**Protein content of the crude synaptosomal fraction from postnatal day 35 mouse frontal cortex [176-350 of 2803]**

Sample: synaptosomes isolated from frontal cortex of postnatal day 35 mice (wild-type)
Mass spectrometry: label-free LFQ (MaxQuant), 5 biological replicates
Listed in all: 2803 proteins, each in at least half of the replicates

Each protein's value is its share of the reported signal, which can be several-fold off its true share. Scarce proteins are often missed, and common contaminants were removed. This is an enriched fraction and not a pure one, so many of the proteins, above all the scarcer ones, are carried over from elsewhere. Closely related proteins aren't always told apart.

rank	gene	name	abundance (%)	found in	known location
176	Alb	Albumin	0.11	5/5	secreted
177	Hsp90aa1	Heat shock protein HSP 90-alpha	0.11	5/5	nucleus and cytoplasm
178	Abat	4-aminobutyrate aminotransferase, mitochondrial	0.11	5/5	mitochondrion
179	Ndufs3	NADH dehydrogenase [ubiquinone] iron-sulfur protein 3, mitochondrial	0.11	5/5	mitochondrion
180	Uqcrfs1	Cytochrome b-c1 complex subunit Rieske, mitochondrial	0.11	5/5	mitochondrion
181	Ndufb3	NADH dehydrogenase [ubiquinone] 1 beta subcomplex subunit 3	0.11	5/5	mitochondrion
182	Sfxn3	Sideroflexin-3	0.11	5/5	mitochondrion
183	Slc3a2	Amino acid transporter heavy chain SLC3A2	0.11	5/5	apical cell membrane and cell membrane
184	Slc12a5	Solute carrier family 12 member 5	0.1	5/5	cell membrane and cell projection
185	Rab14	Ras-related protein Rab-14	0.1	5/5	recycling endosome and early endosome membrane
186	Atp6v0d1	V-type proton ATPase subunit d 1	0.1	5/5	membrane and lysosome
187	Ndufs4	NADH dehydrogenase [ubiquinone] iron-sulfur protein 4, mitochondrial	0.1	5/5	mitochondrion
188	Map2	Microtubule-associated protein 2	0.1	5/5	cytoplasm and cytoskeleton
189	Ndufb4	NADH dehydrogenase [ubiquinone] 1 beta subcomplex subunit 4	0.1	5/5	mitochondrion
190	Napb	Beta-soluble NSF attachment protein	0.1	5/5	membrane
191	Dnm2	Dynamin-2	0.1	5/5	cytoplasm and cytoskeleton
192	Dpysl5	Dihydropyrimidinase-related protein 5	0.1	5/5	cytoplasm
193	Gatd3	Glutamine amidotransferase-like class 1 domain-containing protein 3, mitochondrial	0.1	5/5	mitochondrion
194	Suclg1	Succinate--CoA ligase [ADP/GDP-forming] subunit alpha, mitochondrial	0.1	5/5	mitochondrion
195	Cisd1	CDGSH iron-sulfur domain-containing protein 1	0.1	5/5	mitochondrion
196	Hsp90ab1	Heat shock protein HSP 90-beta	0.1	5/5	cytoplasm and melanosome
197	Usp7	Ubiquitin carboxyl-terminal hydrolase 7	0.1	5/5	nucleus and cytoplasm
198	Camkv	CaM kinase-like vesicle-associated protein	0.1	5/5	cell membrane and cytoplasmic vesicle membrane
199	Cadm3	Cell adhesion molecule 3	0.099	5/5	cell membrane and cell junction
200	Uqcrb	Cytochrome b-c1 complex subunit 7	0.099	5/5	mitochondrion
201	Cap1	Adenylyl cyclase-associated protein 1	0.099	5/5	cell membrane
202	Sv2b	Synaptic vesicle glycoprotein 2B	0.099	5/5	cytoplasmic vesicle and secretory vesicle
203	Gdi1	Rab GDP dissociation inhibitor alpha	0.098	5/5	cytoplasm and Golgi
204	Ndufa10	NADH dehydrogenase [ubiquinone] 1 alpha subcomplex subunit 10, mitochondrial	0.096	5/5	mitochondrion
205	Gnai1	Guanine nucleotide-binding protein G(i) subunit alpha-1	0.096	5/5	nucleus and cytoplasm
206	Slc25a11	Mitochondrial 2-oxoglutarate/malate carrier protein	0.095	5/5	mitochondrion
207	Immt	MICOS complex subunit Mic60	0.095	5/5	mitochondrion
208	Dnajc5	DnaJ homolog subfamily C member 5	0.089	5/5	cytoplasm and cytosol
209	Tufm	Elongation factor Tu, mitochondrial	0.089	5/5	mitochondrion
210	Vps13a	Intermembrane lipid transfer protein VPS13A	0.089	4/5	mitochondrion and endoplasmic reticulum
211	Fscn1	Fascin	0.089	5/5	cytoplasm and cytosol
212	Cend1	Cell cycle exit and neuronal differentiation protein 1	0.088	5/5	membrane
213	Sucla2	Succinate--CoA ligase [ADP-forming] subunit beta, mitochondrial	0.088	5/5	mitochondrion
214	Txn	Thioredoxin	0.088	5/5	nucleus and cytoplasm
215	Dnm1	Dynamin-1	0.087	5/5	
216	Rab2a	Ras-related protein Rab-2A	0.087	5/5	endoplasmic reticulum and melanosome
217	Calr	Calreticulin	0.087	5/5	endoplasmic reticulum and cytoplasm
218	Hspa5	Endoplasmic reticulum chaperone BiP	0.086	5/5	endoplasmic reticulum and melanosome
219	Rab3c	Ras-related protein Rab-3C	0.084	5/5	cell membrane
220	Bcan	Brevican core protein	0.084	5/5	secreted and extracellular space
221	Sdhb	Succinate dehydrogenase [ubiquinone] iron-sulfur subunit, mitochondrial	0.084	5/5	mitochondrion
222	Idh3g	Isocitrate dehydrogenase [NAD] subunit gamma 1, mitochondrial	0.084	5/5	mitochondrion
223	Tnr	Tenascin-R	0.084	5/5	secreted and extracellular space
224	Mif	Macrophage migration inhibitory factor	0.084	5/5	secreted and cytoplasm
225	Fh	Fumarate hydratase, mitochondrial	0.083	5/5	mitochondrion and cytoplasm
226	Aldh5a1	Succinate-semialdehyde dehydrogenase, mitochondrial	0.082	5/5	mitochondrion
227	Slc8a2	Sodium/calcium exchanger 2	0.082	5/5	cell membrane and basolateral cell membrane
228	Rpl23a	Large ribosomal subunit protein uL23	0.082	5/5	cytoplasm and nucleus
229	Fis1	Mitochondrial fission 1 protein	0.081	5/5	mitochondrion and peroxisome
230	Cplx2	Complexin-2	0.081	5/5	cytoplasm and cytosol
231	Prkcg	Protein kinase C gamma type	0.081	5/5	cytoplasm and perinuclear region
232	Eef1g	Elongation factor 1-gamma	0.081	5/5	
233	Ndufv1	NADH dehydrogenase [ubiquinone] flavoprotein 1, mitochondrial	0.079	5/5	mitochondrion
234	Atp6v1d	V-type proton ATPase subunit D	0.079	5/5	membrane and cytoplasmic vesicle
235	Rps25	Small ribosomal subunit protein eS25	0.079	5/5	cytoplasm
236	Opcml	Opioid binding protein/cell adhesion molecule-like	0.078	5/5	
237	Dlg4	Disks large homolog 4	0.078	5/5	cell membrane and postsynaptic density
238	Rhob	Rho-related GTP-binding protein RhoB	0.078	5/5	late endosome membrane and cell membrane
239	Mtch2	Mitochondrial carrier homolog 2	0.078	5/5	mitochondrion
240	Wdr1	WD repeat-containing protein 1	0.078	5/5	cytoplasm and cytoskeleton
241	Ndufa9	NADH dehydrogenase [ubiquinone] 1 alpha subcomplex subunit 9, mitochondrial	0.077	5/5	mitochondrion
242	Prkar2b	cAMP-dependent protein kinase type II-beta regulatory subunit	0.076	5/5	cytoplasm and cell membrane
243	Atp6v0c	V-type proton ATPase 16 kDa proteolipid subunit c	0.076	5/5	cytoplasmic vesicle and clathrin-coated vesicle membrane
244	Rph3a	Rabphilin-3A	0.076	5/5	cytoplasmic vesicle and secretory vesicle
245	Sv2a	Synaptic vesicle glycoprotein 2A	0.076	5/5	presynapse and cytoplasmic vesicle
246	Ap2a2	AP-2 complex subunit alpha-2	0.075	5/5	cell membrane and membrane
247	Arpc4	Actin-related protein 2/3 complex subunit 4	0.075	5/5	cytoplasm and cytoskeleton
248	Ndufs2	NADH dehydrogenase [ubiquinone] iron-sulfur protein 2, mitochondrial	0.075	5/5	mitochondrion
249	Bin1	Myc box-dependent-interacting protein 1	0.075	5/5	nucleus and cytoplasm
250	Atp2a2	Sarcoplasmic/endoplasmic reticulum calcium ATPase 2	0.074	5/5	endoplasmic reticulum and sarcoplasmic reticulum membrane
251	Pdia3	Protein disulfide-isomerase A3	0.074	5/5	endoplasmic reticulum and melanosome
252	Hspa9	Stress-70 protein, mitochondrial	0.074	5/5	mitochondrion and nucleus
253	Arpc1a	Actin-related protein 2/3 complex subunit 1A	0.073	5/5	cytoplasm and cytoskeleton
254	Slc17a7	Vesicular glutamate transporter 1	0.072	5/5	cytoplasmic vesicle and secretory vesicle
255	Synj1	Synaptojanin-1	0.072	5/5	cytoplasm and perinuclear region
256	Cadm2	Cell adhesion molecule 2	0.071	5/5	cell membrane and synapse
257	Vcp	Transitional endoplasmic reticulum ATPase	0.071	5/5	cytoplasm and cytosol
258	Scamp5	Secretory carrier-associated membrane protein 5	0.071	5/5	cell membrane and Golgi
259	Cyb5b	Cytochrome b5 type B	0.071	5/5	mitochondrion
260	Ap2a1	AP-2 complex subunit alpha-1	0.071	5/5	cell membrane and membrane
261	Map6	Microtubule-associated protein 6	0.071	5/5	cytoplasm and cytoskeleton
262	Ndufs7	NADH dehydrogenase [ubiquinone] iron-sulfur protein 7, mitochondrial	0.07	5/5	mitochondrion
263	Rab7a	Ras-related protein Rab-7a	0.07	5/5	cytoplasmic vesicle and phagosome membrane
264	Rtn1	Reticulon-1	0.07	5/5	endoplasmic reticulum and Golgi
265	Gnao1	Guanine nucleotide-binding protein G(o) subunit alpha	0.07	5/5	cell membrane and membrane
266	Hpcal4	Hippocalcin-like protein 4	0.07	5/5	
267	H4c1	Histone H4	0.069	5/5	nucleus and chromosome
268	Akap5	A-kinase anchor protein 5	0.069	5/5	postsynaptic recycling endosome membrane and cell projection
269	Gstp1/Gstp2	Glutathione S-transferase P 1	0.069	5/5	cytoplasm and mitochondrion
270	Capza2	F-actin-capping protein subunit alpha-2	0.068	5/5	
271	Crym	Ketimine reductase mu-crystallin	0.068	5/5	cytoplasm
272	Rtn4	Reticulon-4	0.068	5/5	endoplasmic reticulum and cell membrane
273	Map1a	Microtubule-associated protein 1A	0.068	5/5	cytoplasm and cytoskeleton
274	Uba1	Ubiquitin-like modifier-activating enzyme 1	0.068	5/5	cytoplasm and mitochondrion
275	Scamp1	Secretory carrier-associated membrane protein 1	0.067	5/5	Golgi and recycling endosome membrane
276	Phb1	Prohibitin 1	0.067	5/5	mitochondrion and nucleus
277	Gnaq	Guanine nucleotide-binding protein G(q) subunit alpha	0.066	5/5	cell membrane and Golgi
278	Csrp1	Cysteine and glycine-rich protein 1	0.066	5/5	nucleus
279	Cltb	Clathrin light chain B	0.066	5/5	cytoplasmic vesicle membrane and membrane
280	Slc2a3	Solute carrier family 2, facilitated glucose transporter member 3	0.066	5/5	cell membrane and perikaryon
281	Rpsa	Small ribosomal subunit protein uS2	0.066	5/5	cell membrane and cytoplasm
282	Cnrip1	CB1 cannabinoid receptor-interacting protein 1	0.066	5/5	
283	Palm	Paralemmin-1	0.064	5/5	cell membrane and cell projection
284	Ndufs5	NADH dehydrogenase [ubiquinone] iron-sulfur protein 5	0.064	5/5	mitochondrion
285	Pfkm	ATP-dependent 6-phosphofructokinase, muscle type	0.064	5/5	cytoplasm and cell projection
286	Hsp90b1	Endoplasmin	0.064	5/5	endoplasmic reticulum and sarcoplasmic reticulum lumen
287	Ndufs6	NADH dehydrogenase [ubiquinone] iron-sulfur protein 6, mitochondrial	0.064	5/5	mitochondrion
288	Nefm	Neurofilament medium polypeptide	0.064	5/5	cytoplasm and cytoskeleton
289	Nipsnap1	Protein NipSnap homolog 1	0.063	5/5	mitochondrion
290	Pura	Transcriptional activator protein Pur-alpha	0.063	5/5	nucleus
291	Ptprz1	Receptor-type tyrosine-protein phosphatase zeta	0.062	5/5	cell membrane and secreted
292	Marcks	Myristoylated alanine-rich C-kinase substrate	0.062	5/5	cell membrane and cytoplasm
293	Rab1b	Ras-related protein Rab-1B	0.062	5/5	cytoplasm and membrane
294	Gda	Guanine deaminase	0.061	5/5	
295	Sirt2	NAD-dependent protein deacetylase sirtuin-2	0.061	5/5	nucleus and cytoplasm
296	Lasp1	LIM and SH3 domain protein 1	0.061	5/5	cytoplasm and cell cortex
297	Mog	Myelin-oligodendrocyte glycoprotein	0.061	5/5	membrane
298	Gstm1	Glutathione S-transferase Mu 1	0.06	5/5	cytoplasm
299	Ndufa11	NADH dehydrogenase [ubiquinone] 1 alpha subcomplex subunit 11	0.06	5/5	mitochondrion
300	Actr3	Actin-related protein 3	0.06	5/5	cytoplasm and cytoskeleton
301	Crip2	Cysteine-rich protein 2	0.06	5/5	
302	Map1b	Microtubule-associated protein 1B	0.06	5/5	cytoplasm and cytoskeleton
303	Bsg	Basigin	0.059	5/5	cell membrane and photoreceptor inner segment
304	Bsn	Protein bassoon	0.059	5/5	cytoplasm and presynaptic active zone
305	Acot7	Cytosolic acyl coenzyme A thioester hydrolase	0.059	5/5	cytoplasm and cytosol
306	Dstn	Destrin	0.058	5/5	
307	Rab11b/Rab11a	Ras-related protein Rab-11B	0.058	5/5	recycling endosome membrane and cytoplasmic vesicle
308	Cdc42	Cell division control protein 42 homolog	0.058	5/5	cell membrane and midbody
309	Pdxk	Pyridoxal kinase	0.057	5/5	cytoplasm and cytosol
310	Tagln3	Transgelin-3	0.057	5/5	
311	Ndufb10	NADH dehydrogenase [ubiquinone] 1 beta subcomplex subunit 10	0.057	5/5	mitochondrion
312	Septin8	Septin-8	0.057	5/5	cytoplasm and cytoskeleton
313	Rplp0	Large ribosomal subunit protein uL10	0.057	5/5	nucleus and cytoplasm
314	Hadha	Trifunctional enzyme subunit alpha, mitochondrial	0.056	5/5	mitochondrion
315	Gdi2	Rab GDP dissociation inhibitor beta	0.056	5/5	cytoplasm and membrane
316	Nme1	Nucleoside diphosphate kinase A	0.056	5/5	cytoplasm and nucleus
317	Atp5mk	ATP synthase F(0) complex subunit k, mitochondrial	0.056	5/5	mitochondrion
318	Rpl7a	Large ribosomal subunit protein eL8	0.056	5/5	cytoplasm
319	Calm3/Calm2/Calm1	Calmodulin-3	0.056	5/5	cytoplasm and cytoskeleton
320	Ndufa2	NADH dehydrogenase [ubiquinone] 1 alpha subcomplex subunit 2	0.055	5/5	mitochondrion
321	Dpysl4	Dihydropyrimidinase-related protein 4	0.055	5/5	cytoplasm
322	Omg	Oligodendrocyte-myelin glycoprotein	0.055	5/5	cell membrane
323	Septin6	Septin-6	0.055	5/5	cytoplasm and cytoskeleton
324	Dlst	Dihydrolipoyllysine-residue succinyltransferase component of 2-oxoglutarate dehydrogenase complex, mitochondrial	0.055	5/5	mitochondrion and nucleus
325	Cox5a	Cytochrome c oxidase subunit 5A, mitochondrial	0.055	5/5	mitochondrion
326	Eef1b	Elongation factor 1-beta	0.055	5/5	
327	Ca2	Carbonic anhydrase 2	0.055	5/5	cytoplasm and cell membrane
328	Hint1	Adenosine 5'-monophosphoramidase HINT1	0.055	5/5	cytoplasm and nucleus
329	Ddah1	N(G),N(G)-dimethylarginine dimethylaminohydrolase 1	0.055	5/5	
330	Ndufa13	NADH dehydrogenase [ubiquinone] 1 alpha subcomplex subunit 13	0.055	5/5	mitochondrion and nucleus
331	Actr2	Actin-related protein 2	0.055	5/5	cytoplasm and cytoskeleton
332	Pcp4	Calmodulin regulator protein PCP4	0.054	5/5	
333	Wasf1	Actin-binding protein WASF1	0.054	5/5	cytoplasm and cytoskeleton
334	Fabp3	Fatty acid-binding protein, heart	0.054	5/5	cytoplasm
335	Ctnnb1	Catenin beta-1	0.054	5/5	cytoplasm and nucleus
336	Atp2b4	Calcium-transporting ATPase	0.054	5/5	
337	Plcb1	1-phosphatidylinositol 4,5-bisphosphate phosphodiesterase beta-1	0.054	5/5	nucleus and cytoplasm
338	Kgd4	Alpha-ketoglutarate dehydrogenase component 4	0.054	5/5	mitochondrion
339	Apoo	MICOS complex subunit Mic26	0.053	5/5	mitochondrion and endoplasmic reticulum
340	Hspa12a	Heat shock 70 kDa protein 12A	0.053	5/5	cytoplasm and nucleus
341	Eef2	Elongation factor 2	0.052	5/5	cytoplasm and nucleus
342	Agk	Acylglycerol kinase, mitochondrial	0.052	5/5	mitochondrion
343	Nefl	Neurofilament light polypeptide	0.052	5/5	cell projection and axon
344	Gnai2	Guanine nucleotide-binding protein G(i) subunit alpha-2	0.052	5/5	cytoplasm and cytoskeleton
345	Atp2b2	Plasma membrane calcium-transporting ATPase 2	0.051	5/5	cell membrane and apical cell membrane
346	Gprin1	G protein-regulated inducer of neurite outgrowth 1	0.051	5/5	cell membrane and cell projection
347	Atp6v1c1	V-type proton ATPase subunit C 1	0.051	5/5	cytoplasmic vesicle and secretory vesicle
348	Ahcyl1	S-adenosylhomocysteine hydrolase-like protein 1	0.051	5/5	endoplasmic reticulum and cytoplasm
349	Ncdn	Neurochondrin	0.051	5/5	cytoplasm and cytosol
350	Tomm70	Mitochondrial import receptor subunit TOM70	0.051	5/5	mitochondrion